**monodehydroascorbate reductase (NADH) (LOC100787700), Glycine max**

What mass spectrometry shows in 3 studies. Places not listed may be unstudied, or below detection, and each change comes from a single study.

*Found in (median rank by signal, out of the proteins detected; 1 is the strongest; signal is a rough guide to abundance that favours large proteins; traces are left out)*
alternative protein food; #530 of 4300 (1 study)
leaf; #690 of 1900 (1 study)
seed; #1100 of 3500 (1 study)